**Stk24 Serine/threonine-protein kinase 24 in Mus musculus (entries 1 to 178 of 357)**

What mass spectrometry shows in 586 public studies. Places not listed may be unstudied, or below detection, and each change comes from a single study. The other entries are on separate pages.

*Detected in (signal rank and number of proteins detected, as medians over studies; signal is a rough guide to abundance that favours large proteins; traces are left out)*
blood myeloid cells | #360 of 6000 (1 study)
spleen T cells | #490 of 3300 (1 study)
B cells | #670 of 6000 (3 studies, 610 to 3300)
lung fibroblasts | #740 of 7100 (1 study)
γδT17 cells | #690 of 6100 (1 study)
bone marrow neutrophils | #590 of 4000 (3 studies, 540 to 1800)
peritoneal macrophages | #760 of 6800 (1 study)
spleen B cells | #720 of 5900 (2 studies, 710 to 730)
peritoneal exudate cells | #690 of 4700 (1 study)
activated B cells | #880 of 7800 (2 studies, 610 to 1200)
peritoneal mast cells | #750 of 4700 (1 study)
muscle stem cells | #840 of 5900 (2 studies, 300 to 1400)
natural killer cells | #760 of 4600 (2 studies, 700 to 810)
LLC cells | #830 of 5500 (1 study)
lymph node T cells | #950 of 7000 (1 study)
CD8+ T cells | #940 of 6500 (14 studies, middle half 800 to 1800)
superior mesenteric artery | #580 of 2400 (1 study)
thymus | #1000 of 7800 (3 studies, 850 to 1500)
liver sinusoidal endothelial cells | #960 of 6500 (1 study)
midbrain | #850 of 5100 (1 study)
mast cells | #1000 of 6600 (1 study)
naive CD4+ T cells | #780 of 3800 (3 studies, 650 to 1400)
tenocytes | #1000 of 6200 (1 study)
T cells | #900 of 5100 (4 studies, 780 to 2300)
CD4+ T cells | #990 of 6100 (9 studies, middle half 890 to 1400)
iKras PDAC cells | #950 of 5100 (1 study)
spinal cord macrophages | #1200 of 8400 (1 study)
lung neutrophils | #850 of 4000 (2 studies, 360 to 1300)
thoracic aorta | #1200 of 7900 (1 study)
bone marrow pro/pre-B cells | #880 of 4200 (1 study)
cytotoxic T cells | #1100 of 6600 (5 studies, 1000 to 1700)
cultured microglia | #1100 of 7000 (1 study)
pluripotent stem cells | #1100 of 7000 (1 study)
spleen | #1100 of 6300 (12 studies, middle half 910 to 1500)
intestine | #1200 of 7600 (3 studies, 1000 to 2000)
hepatoma cells | #1300 of 8600 (1 study)
pericytes | #1100 of 5000 (1 study)
Hoxb8-derived macrophages | #1100 of 5100 (2 studies, 1000 to 1100)
thalamus | #1400 of 8800 (1 study)
naive CD8+ T cells | #1100 of 4700 (2 studies)
activated CD4+ T cells | #1100 of 4600 (2 studies)
corpus callosum | #1200 of 5100 (2 studies, 1000 to 1300)
marginal zone B cells | #1100 of 4900 (1 study)
hematopoietic progenitor cells | #1300 of 6600 (1 study)
splenic marginal zone B cells | #1100 of 4900 (1 study)
mammary tumor cells | #850 of 2700 (1 study)
B16 cells | #1200 of 5600 (1 study)
preosteoclasts | #1200 of 5600 (1 study)
gastric epithelial cells | #1100 of 4400 (1 study)
lung | #1200 of 5400 (20 studies, middle half 990 to 1500)
macrophages | #1300 of 5500 (2 studies, 1200 to 1300)
AML12 cells | #1100 of 4100 (3 studies, 710 to 2200)
pre-B cells | #940 of 3000 (2 studies, 930 to 960)
peripheral nerve | #940 of 2900 (1 study)
skin fibroblasts | #1300 of 5400 (1 study)
bone marrow | #1200 of 4400 (4 studies, 490 to 1700)
splenic CD4+ T cells | #720 of 1700 (1 study)
NCU10K cells | #1100 of 3600 (1 study)
splenic red pulp macrophages | #1400 of 6400 (1 study)
cortical astrocytes | #1400 of 6500 (1 study)
adipose tissue | #1500 of 6500 (1 study)
bone marrow-derived dendritic cells | #1000 of 3200 (1 study)
somites | #1700 of 7500 (1 study)
posterior presomitic mesoderm | #1700 of 7400 (1 study)
anterior presomitic mesoderm | #1700 of 7500 (1 study)
embryonic fibroblasts | #1500 of 5500 (23 studies, middle half 1200 to 1800)
spermatogonia | #1500 of 5900 (2 studies, 1500 to 1600)
hypothalamus | #1500 of 6000 (7 studies, 540 to 2700)
Th17 cells | #1400 of 4600 (2 studies, 970 to 1800)
striatum | #1500 of 5700 (7 studies, 900 to 3900)
kidney glomerulus | #1900 of 8800 (1 study)
leukemia stem cells | #1600 of 6100 (2 studies, 980 to 2200)
lung tumor | #1400 of 5000 (2 studies, 1200 to 1700)
cortex | #1500 of 5400 (2 studies, 1200 to 1800)
embryonic cerebral cortex | #1600 of 6200 (2 studies)
ileum | #1300 of 3800 (2 studies, 1100 to 1500)
reticulocytes | #940 of 2000 (1 study)
dorsal root ganglion macrophages | #910 of 1900 (1 study)
neocortex | #1500 of 5100 (1 study)
immortalized macrophages | #1200 of 3400 (2 studies, 940 to 1500)
head | #1600 of 5800 (1 study)
bone marrow-derived macrophages | #1600 of 5600 (10 studies, middle half 1200 to 2000)
CGR8 cells | #1700 of 6000 (1 study)
middle cerebral artery | #700 of 1100 (1 study)
mesangial cells | #1300 of 3500 (1 study)
tendon | #1300 of 3600 (1 study)
small cell lung cancer cells | #1600 of 5700 (1 study)
Ba/F3 cells | #1400 of 4300 (2 studies, 1100 to 1700)
aortic arch | #890 of 1700 (1 study)
osteoclasts | #1300 of 3400 (1 study)
blastocyst | #1500 of 4400 (3 studies, 890 to 1600)
dorsal root ganglion | #2000 of 7900 (3 studies, 1700 to 2500)
forebrain | #1900 of 7600 (1 study)
T-cell blasts | #1400 of 4100 (1 study)
C2C12 cells | #1700 of 6100 (2 studies, 1400 to 2100)
TtT/GF cells | #1000 of 2000 (1 study)
MutuDC cells | #1800 of 6400 (1 study)
distal colon | #1800 of 6000 (1 study)
heart left ventricle | #1600 of 5000 (3 studies, 1600 to 2000)
kidney | #1800 of 5800 (19 studies, middle half 1600 to 2500)
ovary | #1900 of 6900 (2 studies, 1700 to 2200)
calvarial osteoblasts | #1600 of 4800 (1 study)
skin | #1700 of 5500 (2 studies, 1300 to 2200)
gastruloids | #1700 of 5000 (1 study)
muscle-tendon junction | #1400 of 3400 (1 study)
large intestine | #2000 of 7300 (1 study)
retinal progenitor cells | #1700 of 4700 (1 study)
IMG microglial cells | #2100 of 7700 (2 studies, 1800 to 2500)
embryonic stem cells | #1700 of 5000 (23 studies, middle half 1400 to 2100)
morula | #1600 of 4300 (2 studies, 1300 to 1900)
brain | #1800 of 5300 (36 studies, middle half 1400 to 2400)
small intestine | #1900 of 6000 (2 studies, 1700 to 2000)
abscess interface (Mus musculus with Staphylococcus aureus) | #1100 of 2200 (1 study)
intestinal organoids | #1700 of 4600 (3 studies, 1500 to 2500)
BV-2 cells | #1900 of 6100 (4 studies, 1100 to 2900)
microglia | #1900 of 6000 (9 studies, middle half 1700 to 2000)
bEnd.3 cells | #1800 of 5300 (2 studies, 1700 to 1900)
oocytes and preimplantation embryos | #1300 of 2600 (1 study)
astrocytes | #2000 of 6800 (2 studies, 1600 to 2500)
frontal cortex | #1800 of 5400 (2 studies, 1700 to 2000)
3T3-L1 adipocytes | #1400 of 3000 (1 study)
stomach | #2200 of 7700 (3 studies, 1800 to 2200)
proximal colon | #1900 of 5900 (1 study)
aorta | #1600 of 4000 (4 studies, 1000 to 2200)
NIH-3T3 cells | #1800 of 5300 (6 studies, 1300 to 2700)
jejunum | #2200 of 7600 (2 studies, 1700 to 2700)
KPK cells | #1500 of 3700 (1 study)
fibroblasts | #2100 of 6400 (2 studies, 1900 to 2200)
alveolar macrophages | #1600 of 4000 (1 study)
colon | #1700 of 4100 (8 studies, middle half 1500 to 1900)
hippocampus | #1800 of 4700 (34 studies, middle half 1600 to 2100)
left ventricle | #1800 of 4800 (5 studies, 1400 to 2400)
nucleus accumbens | #1900 of 5400 (1 study)
N9 microglia | #2100 of 6300 (1 study)
renal proximal tubule cells | #1200 of 2000 (1 study)
kidney abscess (Mus musculus with Staphylococcus aureus) | #1200 of 2100 (1 study)
neuroblastoma tumor | #2400 of 8200 (2 studies, 1700 to 3100)
pancreas | #2300 of 7400 (2 studies, 1800 to 2700)
muscle satellite cells | #1400 of 2700 (1 study)
glomerular endothelial cells | #1700 of 4000 (1 study)
cecum | #1700 of 4200 (1 study)
dentate gyrus | #1800 of 4700 (1 study)
spinal cord neural stem cells | #2000 of 5400 (1 study)
sciatic nerve | #1800 of 4500 (5 studies, 1100 to 2400)
pulmonary artery smooth muscle cells | #1300 of 2200 (1 study)
pancreatic epithelial cells | #2000 of 5400 (1 study)
GT1-7 cells | #1700 of 3700 (1 study)
prefrontal cortex | #2000 of 5600 (4 studies, 1800 to 2400)
kidney tubules | #2100 of 6100 (2 studies, 1900 to 2300)
liver-recruited macrophages | #1900 of 4600 (1 study)
blood basophils | #1700 of 3700 (1 study)
activated splenocytes | #2000 of 5000 (1 study)
neural retina | #2200 of 6200 (2 studies, 2100 to 2300)
epididymal white adipose tissue | #2000 of 5500 (4 studies, 1400 to 2200)
reprogrammed hepatocytes | #1700 of 3800 (1 study)
RAW264.7 cells | #2000 of 5100 (4 studies, 1600 to 2800)
Th2 cells | #2400 of 7200 (2 studies, 1400 to 3400)
cerebral cortex | #2100 of 5600 (12 studies, middle half 1900 to 2300)
embryo | #2100 of 5400 (2 studies, 1600 to 2600)
cerebellum | #2200 of 6000 (7 studies, 1900 to 2500)
MPC3 cells | #1400 of 2500 (1 study)
olfactory bulb | #1700 of 3600 (3 studies, 1600 to 1700)
cardiac outflow tract | #2300 of 6200 (1 study)
Pfa1 embryonic fibroblasts | #1500 of 2800 (1 study)
kidney (Mus musculus with Mouse kidney parvovirus) | #1300 of 2100 (1 study)
saliva | #1500 of 2700 (1 study)
motor cortex | #1300 of 2100 (1 study)
muscle | #1700 of 3500 (2 studies, 1700 to 1800)
primary hepatocytes | #2100 of 4900 (2 studies, 1700 to 2500)
colon (Mus musculus with Citrobacter rodentium) | #2000 of 4700 (1 study)
glomerulus | #2100 of 5100 (4 studies, 1400 to 2500)
mIMCD-3 cells | #2100 of 5100 (2 studies, 1600 to 2600)
right ventricle | #2100 of 4900 (3 studies, 1900 to 2600)
ML-1 cells | #2500 of 7000 (1 study)
lens fiber cells | #1400 of 2300 (1 study)
1-cell embryo | #1500 of 2500 (1 study)
Hepa 1-6 cells | #2400 of 6100 (2 studies, 1800 to 2900)
8-cell embryo | #1900 of 3900 (2 studies, 1300 to 2500)